Bkd operon transcriptional regulator (bkdR) in Pseudomonas aeruginosa

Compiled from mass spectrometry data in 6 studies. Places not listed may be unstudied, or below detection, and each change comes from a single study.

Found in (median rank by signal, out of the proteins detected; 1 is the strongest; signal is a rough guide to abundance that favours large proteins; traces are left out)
cultured cells (Pseudomonas aeruginosa with Pseudomonas phage WCHPA-P1)  no. 1300 of 3400 (1 study)
cultured cells  no. 2000 of 3900 (5 studies, 260 to 2700)

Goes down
Pseudomonas aeruginosa UCBPP-PA14 cells in MOPS minimal medium; nutrient-replete growth vs 48 h nitrogen starvation: 2.8-fold (n=4)